## UL47 – Tegument protein UL47 in Human herpesvirus 1

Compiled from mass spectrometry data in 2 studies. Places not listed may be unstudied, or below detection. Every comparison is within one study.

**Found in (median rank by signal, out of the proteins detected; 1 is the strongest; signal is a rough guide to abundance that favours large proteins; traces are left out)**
monocyte-derived mature dendritic cells (Homo sapiens with Human alphaherpesvirus 1) — #620 of 3900 (1 study)
mature monocyte-derived dendritic cells (Homo sapiens with human herpesvirus 1) — #710 of 3800 (1 study)
iPSC-derived neurons (Homo sapiens with Human alphaherpesvirus 1) — #1300 of 8400 (1 study)
monocyte-derived mature dendritic cells (Homo sapiens with Human alphaherpesvirus 2) — #970 of 3900 (1 study)
mature monocyte-derived dendritic cells (Homo sapiens with human herpesvirus 2) — #1100 of 3800 (1 study)
iPSC-derived neurons (Homo sapiens with Human gammaherpesvirus 4) — #1800 of 8400 (1 study)

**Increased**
HSV-1 (MOI 0.1, 5 days) vs mock infection — human iPSC-derived (KOLF2.1J) neurons differentiated for 21 days — 26x (n=3)
HSV-1 (MOI 1, 5 days) vs mock infection — human iPSC-derived (KOLF2.1J) neurons differentiated for 21 days — 31x (n=3)
HSV-1 (MOI 5, 5 days) vs mock infection — human iPSC-derived (KOLF2.1J) neurons differentiated for 21 days — 34x (n=3)
HSV-2 infection (16 h) vs mock infection — monocyte-derived mature dendritic cells generated in culture from human blood — quantified only in HSV-2 16 h (n=3)